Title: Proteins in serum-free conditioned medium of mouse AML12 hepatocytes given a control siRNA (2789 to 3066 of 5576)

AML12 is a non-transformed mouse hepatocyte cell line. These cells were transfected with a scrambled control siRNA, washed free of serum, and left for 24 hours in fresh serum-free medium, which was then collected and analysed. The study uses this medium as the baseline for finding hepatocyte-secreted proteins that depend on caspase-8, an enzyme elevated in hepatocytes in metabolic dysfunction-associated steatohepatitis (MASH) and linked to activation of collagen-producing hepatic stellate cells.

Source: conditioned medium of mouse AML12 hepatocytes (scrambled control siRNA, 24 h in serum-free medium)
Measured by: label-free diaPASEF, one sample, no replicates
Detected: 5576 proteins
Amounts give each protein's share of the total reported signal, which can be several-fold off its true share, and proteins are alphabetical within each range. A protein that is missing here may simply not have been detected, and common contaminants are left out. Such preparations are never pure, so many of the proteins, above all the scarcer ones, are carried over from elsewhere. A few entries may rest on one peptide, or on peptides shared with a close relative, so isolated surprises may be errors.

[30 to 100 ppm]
gene_name	protein_name	annotated_in
Abce1	ATP-binding cassette sub-family E member 1	cytoplasm and mitochondrion
Abhd12	Lysophosphatidylserine lipase ABHD12	endoplasmic reticulum and mitochondrion
Acy1	Aminoacylase-1	cytoplasm
Adam12	Disintegrin and metalloproteinase domain-containing protein 12	membrane
Adgrl3	Adhesion G protein-coupled receptor L3	cell membrane and postsynaptic cell membrane
Ado	2-aminoethanethiol dioxygenase	
Adprs	ADP-ribosylhydrolase ARH3	nucleus and cytoplasm
Ahdc1	Transcription factor Gibbin	nucleus and chromosome
Ak1	Adenylate kinase isoenzyme 1	cytoplasm
Akr1b7	Aldo-keto reductase family 1 member B7	cytoplasm
Aldh2	Aldehyde dehydrogenase, mitochondrial	mitochondrion
Alpl	Alkaline phosphatase, tissue-nonspecific isozyme	cell membrane and extracellular vesicle membrane
Apeh	Acylamino-acid-releasing enzyme	cytoplasm
Arf4/Arf5/Arf2	ADP-ribosylation factor 4	Golgi and membrane
Arhgef10l	Rho guanine nucleotide exchange factor 10-like protein	cytoplasm
Arhgef2	Rho guanine nucleotide exchange factor 2	cytoplasm and cytoskeleton
Armc10	Armadillo repeat-containing protein 10	endoplasmic reticulum and mitochondrion
Arrb1	Beta-arrestin-1	cytoplasm and nucleus
Asap1	Arf-GAP with SH3 domain, ANK repeat and PH domain-containing protein 1	cytoplasm and membrane
Atad1	Outer mitochondrial transmembrane helix translocase	mitochondrion and peroxisome
Atf7ip	Activating transcription factor 7-interacting protein 1	nucleus
Atg16l1	Autophagy-related protein 16-1	cytoplasm and preautophagosomal structure membrane
Auh	Methylglutaconyl-CoA hydratase, mitochondrial	mitochondrion
Bcl10	B-cell lymphoma/leukemia 10	cytoplasm and membrane raft
Bcl7b	B-cell CLL/lymphoma 7 protein family member B	
Bcl9l	B-cell CLL/lymphoma 9-like protein	nucleus
C4bpa	C4b-binding protein	secreted
Camk1	Calcium/calmodulin-dependent protein kinase type 1	cytoplasm and nucleus
Carnmt1	Carnosine N-methyltransferase	cytoplasm and cytosol
Casp2	Caspase-2	
Ccdc88a	Girdin	cell membrane and cytoplasm
Ccnt2	Cyclin-T2	cytoplasm and perinuclear region
Cd151	CD151 antigen	cell membrane
Cd9	CD9 antigen	cell membrane and membrane
Cdc37l1	Hsp90 co-chaperone Cdc37-like 1	cytoplasm
Cdc40	Pre-mRNA-processing factor 17	nucleus
Cdk13	Cyclin-dependent kinase 13	nucleus
Cdk9	Cyclin-dependent kinase 9	nucleus and cytoplasm
Cdr2l	Cerebellar degeneration-related protein 2-like	
Cggbp1	CGG triplet repeat-binding protein 1	nucleus
Chka	Choline kinase alpha	cytoplasm and cytosol
Chkb	Choline/ethanolamine kinase	
Chmp1a	Charged multivesicular body protein 1a	cytoplasm and endosome membrane
Chordc1	Cysteine and histidine-rich domain-containing protein 1	
Clmn	Calmin	membrane and cytoplasm
Cnot4	CCR4-NOT transcription complex subunit 4	cytoplasm and nucleus
Coil	Coilin	nucleus and cajal body
Col6a1	Collagen alpha-1(VI) chain	secreted and extracellular space
Commd1	COMM domain-containing protein 1	nucleus and cytoplasm
Cops8	COP9 signalosome complex subunit 8	cytoplasm and nucleus
Cpne3	Copine-3	nucleus and cytoplasm
Crot	Peroxisomal carnitine O-octanoyltransferase	peroxisome
Cul2	Cullin-2	nucleus
Cux1	Homeobox protein cut-like 1	nucleus
Cyb5b	Cytochrome b5 type B	mitochondrion
Dazap1	DAZ-associated protein 1	cytoplasm and nucleus
Dcxr	L-xylulose reductase	membrane and apical cell membrane
Ddx52	Probable ATP-dependent RNA helicase DDX52	nucleus and nucleolus
Ddx54	ATP-dependent RNA helicase DDX54	nucleus and nucleolus
Dis3l2	DIS3-like exonuclease 2	cytoplasm and p-body
Dlg3	Disks large homolog 3	
Dlst	Dihydrolipoyllysine-residue succinyltransferase component of 2-oxoglutarate dehydrogenase complex, mitochondrial	mitochondrion and nucleus
Dnajb12	DnaJ homolog subfamily B member 12	endoplasmic reticulum and nucleus
Dnm1l	Dynamin-1-like protein	cytoplasm and cytosol
Dock10	Dedicator of cytokinesis protein 10	nucleus and cytoplasm
Dph7	Diphthine methyltransferase	
Dus3l	tRNA-dihydrouridine(47) synthase [NAD(P)(+)]-like	
Dync2i1	Cytoplasmic dynein 2 intermediate chain 1	cell projection and cilium
Echdc1	Ethylmalonyl-CoA decarboxylase	cytoplasm and cytosol
Elof1	Transcription elongation factor 1 homolog	nucleus and chromosome
Emd	Emerin	nucleus
Eml3	Echinoderm microtubule-associated protein-like 3	cytoplasm and cytoskeleton
Enpp4	Bis(5'-adenosyl)-triphosphatase enpp4	cell membrane
Ep400	E1A-binding protein p400	nucleus
Epha4	Ephrin type-A receptor 4	cell membrane and cell projection
Ephb4	Ephrin type-B receptor 4	cell membrane
Ercc6l	DNA excision repair protein ERCC-6-like	chromosome and centromere
Erf	ETS domain-containing transcription factor ERF	nucleus
Ess2	Splicing factor ESS-2 homolog	nucleus
Exoc8	Exocyst complex component 8	cytoplasm and perinuclear region
Faf2	FAS-associated factor 2	cytoplasm and lipid droplet
Fbxo22	F-box only protein 22	cytoplasm and myofibril
Fdps	Farnesyl pyrophosphate synthase	cytoplasm
Fdx2	Ferredoxin-2, mitochondrial	mitochondrion
Fermt2	Fermitin family homolog 2	cytoplasm and cell cortex
Fnbp1	Formin-binding protein 1	cytoplasm and cytoskeleton
Gabpb2	GA-binding protein subunit beta-2	nucleus
Gcn1	Stalled ribosome sensor GCN1	cytoplasm
Gins4	DNA replication complex GINS protein SLD5	nucleus and chromosome
Gk	Glycerol kinase	mitochondrion and nucleus
Gmds	GDP-mannose 4,6 dehydratase	
Gng5	Guanine nucleotide-binding protein G(I)/G(S)/G(O) subunit gamma-5	cell membrane
Gnpda1/Gnpda2	Glucosamine-6-phosphate deaminase 1	cytoplasm
Golga2	Golgin subfamily A member 2	Golgi and endoplasmic reticulum
Gopc	Golgi-associated PDZ and coiled-coil motif-containing protein	cytoplasm and Golgi
Gpatch8	G patch domain-containing protein 8	
Gpn1	GPN-loop GTPase 1	cytoplasm and nucleus
Grsf1	G-rich sequence factor 1	mitochondrion
Grwd1	Glutamate-rich WD repeat-containing protein 1	nucleus and nucleolus
Gstm5	Glutathione S-transferase Mu 5	cytoplasm
Hat1	Histone acetyltransferase type B catalytic subunit	nucleus and mitochondrion
Hbs1l	HBS1-like protein	cytoplasm
Hdac2	Histone deacetylase 2	nucleus and cytoplasm
Hmox1	Heme oxygenase 1	endoplasmic reticulum
Iah1	Isoamyl acetate-hydrolyzing esterase 1 homolog	
Igf2bp2	Insulin-like growth factor 2 mRNA-binding protein 2	nucleus and cytoplasm
Ino80c	INO80 complex subunit C	nucleus
Inpp1	Inositol polyphosphate 1-phosphatase	
Ints3	Integrator complex subunit 3	nucleus and cytoplasm
Jmjd1c	Probable JmjC domain-containing histone demethylation protein 2C	nucleus
Jmy	Junction-mediating and -regulatory protein	nucleus and cytoplasmic vesicle
Kif13a	Kinesin-like protein KIF13A	Golgi and cytoplasm
Kif23	Kinesin-like protein KIF23	nucleus and cytoplasm
Klc2/Klc4	Kinesin light chain 2	cytoplasm and cytoskeleton
Klf13	Krueppel-like factor 13	nucleus
Lgals9	Galectin-9	cytoplasm and nucleus
Limd1	LIM domain-containing protein 1	cytoplasm and nucleus
Lsm14b	Protein LSM14 homolog B	cytoplasm and cytoplasmic ribonucleoprotein granule
Ltv1	Protein LTV1 homolog	
Lysmd2	LysM and putative peptidoglycan-binding domain-containing protein 2	
Map3k7	Mitogen-activated protein kinase kinase kinase 7	cytoplasm and cell membrane
Mapre3	Microtubule-associated protein RP/EB family member 3	cytoplasm and cytoskeleton
Mcmbp	Mini-chromosome maintenance complex-binding protein	nucleus
Med9	Mediator of RNA polymerase II transcription subunit 9	nucleus
Micall2	MICAL-like protein 2	cell membrane and cell junction
Morc3	MORC family CW-type zinc finger protein 3	nucleus and nucleoplasm
Mpi	Mannose-6-phosphate isomerase	cytoplasm
Msto1	Protein misato homolog 1	mitochondrion and cytoplasm
Mtg1	Mitochondrial ribosome-associated GTPase 1	mitochondrion
Mtrfr	Mitochondrial translation release factor in rescue	mitochondrion
Mydgf	Myeloid-derived growth factor	secreted and endoplasmic reticulum
Naa25	N-alpha-acetyltransferase 25, NatB auxiliary subunit	cytoplasm
Naxd	ATP-dependent (S)-NAD(P)H-hydrate dehydratase	mitochondrion
Ndufs4	NADH dehydrogenase [ubiquinone] iron-sulfur protein 4, mitochondrial	mitochondrion
Nelfb	Negative elongation factor B	nucleus
Nfx1	Transcriptional repressor NF-X1	nucleus
Ngf	Beta-nerve growth factor	secreted and endosome lumen
Nisch	Nischarin	cell membrane and cytoplasm
Nle1	Notchless protein homolog 1	nucleus and nucleolus
Nln	Neurolysin, mitochondrial	mitochondrion and cytoplasm
Nop53	Ribosome biogenesis protein NOP53	nucleus and nucleolus
Npdc1	Neural proliferation differentiation and control protein 1	membrane
Nploc4	Nuclear protein localization protein 4 homolog	cytoplasm and cytosol
Nsd1	Histone-lysine N-methyltransferase, H3 lysine-36 specific	nucleus and chromosome
Nsf	Vesicle-fusing ATPase	cytoplasm
Nt5c3a	Cytosolic 5'-nucleotidase 3A	cytoplasm
Ntaq1	Protein N-terminal glutamine amidohydrolase	cytoplasm and cytosol
Opa1	Dynamin-like GTPase OPA1, mitochondrial	mitochondrion
Orc2	Origin recognition complex subunit 2	nucleus
Osbp	Oxysterol-binding protein 1	cytoplasm and cytosol
Pag1	Phosphoprotein associated with glycosphingolipid-enriched microdomains 1	cell membrane
Pakap	PALM2-AKAP2 fusion protein	apical cell membrane
Pals2	Protein PALS2	membrane
Parva	Alpha-parvin	cell junction and focal adhesion
Patl1	Protein PAT1 homolog 1	cytoplasm and p-body
Pcbd2	Pterin-4-alpha-carbinolamine dehydratase 2	
Pcnx3	Pecanex-like protein 3	membrane
Pcsk7	Proprotein convertase subtilisin/kexin type 7	Golgi
Pdcl3	Phosducin-like protein 3	cytoplasm and perinuclear region
Pde12	2',5'-phosphodiesterase 12	mitochondrion
Pdgfd	Platelet-derived growth factor D	secreted
Pgm1	Phosphoglucomutase-1	cytoplasm
Pgm2l1	Glucose 1,6-bisphosphate synthase	cytoplasm and cytosol
Pgp	Glycerol-3-phosphate phosphatase	
Phc2	Polyhomeotic-like protein 2	nucleus
Phf23	PHD finger protein 23	nucleus and cytoplasm
Phrf1	PHD and RING finger domain-containing protein 1	
Pik3ap1	Phosphoinositide 3-kinase adapter protein 1	cytoplasm and cell membrane
Pkd2	Polycystin-2	cell projection and cilium membrane
Pnisr	Arginine/serine-rich protein PNISR	nucleus
Pnkp	Bifunctional polynucleotide phosphatase/kinase	nucleus
Pogz	Pogo transposable element with ZNF domain	nucleus and chromosome
Polb	DNA polymerase beta	nucleus and cytoplasm
Polr2c	DNA-directed RNA polymerase II subunit RPB3	nucleus
Polr2k	DNA-directed RNA polymerases I, II, and III subunit RPABC4	nucleus and nucleolus
Ppcs	Phosphopantothenate--cysteine ligase	
Ppp3cb	Serine/threonine-protein phosphatase 2B catalytic subunit beta isoform	cytoplasm
Ppp5c	Serine/threonine-protein phosphatase 5	nucleus and cytoplasm
Ppt1	Palmitoyl-protein thioesterase 1	lysosome and secreted
Prc1	Protein regulator of cytokinesis 1	nucleus and cytoplasm
Prkra	Interferon-inducible double-stranded RNA-dependent protein kinase activator A	cytoplasm and perinuclear region
Prpf38a	Pre-mRNA-splicing factor 38A	nucleus
Prpsap1	Phosphoribosyl pyrophosphate synthase-associated protein 1	
Prr12	Proline-rich protein 12	nucleus and postsynaptic density
Prss23	Serine protease 23	secreted
Psmb7	Proteasome subunit beta type-7	cytoplasm and nucleus
Psmc3ip	Homologous-pairing protein 2 homolog	nucleus
Psmd7	26S proteasome non-ATPase regulatory subunit 7	
Psmg3	Proteasome assembly chaperone 3	
Psmg4	Proteasome assembly chaperone 4	
Ptp4a1	Protein tyrosine phosphatase type IVA 1	cell membrane and early endosome
Ptprf	Receptor-type tyrosine-protein phosphatase F	membrane
Pygb	Glycogen phosphorylase, brain form	
Q8K039	Uncharacterized protein KIAA1143 homolog	
Q9CYI0	Protein Njmu-R1	
Q9D937	Uncharacterized protein C11orf98 homolog	
Qtrt1	Queuine tRNA-ribosyltransferase catalytic subunit 1	cytoplasm and mitochondrion
R3hcc1l	Coiled-coil domain-containing protein R3HCC1L	
Rab5b	Ras-related protein Rab-5B	cell membrane and early endosome membrane
Rabif	Guanine nucleotide exchange factor MSS4	
Racgap1	Rac GTPase-activating protein 1	nucleus and cytoplasm
Rfc4	Replication factor C subunit 4	nucleus
Rnf4	E3 ubiquitin-protein ligase RNF4	cytoplasm and nucleus
Rpf1	Ribosome production factor 1	nucleus and nucleolus
Rpp38	Ribonuclease P protein subunit p38	nucleus and nucleolus
Rps29	Small ribosomal subunit protein uS14	cytoplasm and cytosol
Rps6ka3	Ribosomal protein S6 kinase alpha-3	nucleus and cytoplasm
RtcA	RNA 3'-terminal phosphate cyclase	nucleus and nucleoplasm
Rtf2	Replication termination factor 2	chromosome
S100a1	Protein S100-A1	cytoplasm and sarcoplasmic reticulum
S100g	Protein S100-G	
Scamp1	Secretory carrier-associated membrane protein 1	Golgi and recycling endosome membrane
Sec62	Translocation protein SEC62	endoplasmic reticulum
Septin8	Septin-8	cytoplasm and cytoskeleton
Setd1a	Histone-lysine N-methyltransferase SETD1A	nucleus and chromosome
Sh3kbp1	SH3 domain-containing kinase-binding protein 1	cytoplasm and cytoskeleton
Sh3rf1	E3 ubiquitin-protein ligase SH3RF1	cytoplasm and perinuclear region
Sike1	Suppressor of IKBKE 1	cytoplasm
Sipa1	Signal-induced proliferation-associated protein 1	nucleus and cytoplasm
Sirt1	NAD-dependent protein deacetylase sirtuin-1	nucleus and pml body
Sirt2	NAD-dependent protein deacetylase sirtuin-2	nucleus and cytoplasm
Sirt5	NAD-dependent protein deacylase sirtuin-5, mitochondrial	mitochondrion and cytoplasm
Smc2	Structural maintenance of chromosomes protein 2	nucleus and cytoplasm
Soat1	Sterol O-acyltransferase 1	endoplasmic reticulum
Sox9	Transcription factor SOX-9	nucleus
Spty2d1	Protein SPT2 homolog	nucleus and nucleolus
Srgap2	SLIT-ROBO Rho GTPase-activating protein 2	cell membrane and cell projection
Steep1	STING ER exit protein	cytoplasm and endoplasmic reticulum
Sun1	SUN domain-containing protein 1	nucleus and cytoplasmic vesicle
Syne2	Nesprin-2	nucleus and sarcoplasmic reticulum membrane
Tab1	TGF-beta-activated kinase 1 and MAP3K7-binding protein 1	cytoplasm and cytosol
Taf4b	Transcription initiation factor TFIID subunit 4B	nucleus and cytoplasm
Tbc1d1	TBC1 domain family member 1	nucleus
Tcf20	Transcription factor 20	nucleus
Thap11	THAP domain-containing protein 11	nucleus and cytoplasm
Thoc7	THO complex subunit 7 homolog	cytoplasm and nucleus
Thyn1	Thymocyte nuclear protein 1	nucleus
Timm44	Mitochondrial import inner membrane translocase subunit TIM44	mitochondrion
Tle3	Transducin-like enhancer protein 3	nucleus
Tlk2/Tlk1	Serine/threonine-protein kinase tousled-like 2	nucleus and nucleoplasm
Tmem237	Transmembrane protein 237	membrane and cell projection
Tnc	Tenascin	secreted and extracellular space
Tnfsf12	Tumor necrosis factor ligand superfamily member 12	cell membrane and secreted
Tollip	Toll-interacting protein	cytoplasm and endosome
Trim25	E3 ubiquitin/ISG15 ligase TRIM25	cytoplasm and stress granule
Trim44	Tripartite motif-containing protein 44	
Trim56	E3 ubiquitin-protein ligase TRIM56	cytoplasm
Trip13	Pachytene checkpoint protein 2 homolog	
Ttf2	Transcription termination factor 2	cytoplasm and nucleus
Tubal3	Tubulin alpha chain-like 3	cytoplasm and cytoskeleton
Tyms	Thymidylate synthase	nucleus and cytoplasm
Ubl3	Ubiquitin-like protein 3	cell membrane
Ubn2	Ubinuclein-2	
Ufd1	Ubiquitin recognition factor in ER-associated degradation protein 1	nucleus and cytoplasm
Unc119b	Protein unc-119 homolog B	cell projection and cilium
Unc45a	Protein unc-45 homolog A	cytoplasm and perinuclear region
Upf1	Regulator of nonsense transcripts 1	cytoplasm and p-body
Uros	Uroporphyrinogen-III synthase	cytoplasm and cytosol
Usf1	Upstream stimulatory factor 1	nucleus
Utp25	U3 small nucleolar RNA-associated protein 25 homolog	nucleus and nucleolus
Vamp7	Vesicle-associated membrane protein 7	cytoplasmic vesicle and secretory vesicle membrane
Vasn	Vasorin	membrane
Vldlr	Very low-density lipoprotein receptor	membrane and clathrin-coated pit
Vps26b	Vacuolar protein sorting-associated protein 26B	cytoplasm and membrane
Vps36	Vacuolar protein-sorting-associated protein 36	cytoplasm and endosome
Wdr12	Ribosome biogenesis protein WDR12	nucleus and nucleolus
Wdr37	WD repeat-containing protein 37	cytoplasm and nucleus
Xdh	Xanthine dehydrogenase/oxidase	cytoplasm and peroxisome
Yju2	Splicing factor YJU2	nucleus
Zbtb1	Zinc finger and BTB domain-containing protein 1	nucleus and nucleoplasm
Zc3hc1	Zinc finger C3HC-type protein 1	nucleus
Zfand5	AN1-type zinc finger protein 5	cytoplasm
Zmiz1	Zinc finger MIZ domain-containing protein 1	nucleus and nucleoplasm
Znf385a	Zinc finger protein 385A	cytoplasm and nucleus
Znf598	E3 ubiquitin-protein ligase ZNF598	cytoplasm and cytosol
Znf771	Zinc finger protein 771	nucleus
Znhit3	Zinc finger HIT domain-containing protein 3	cytoplasm and nucleus
Zzz3	ZZ-type zinc finger-containing protein 3	nucleus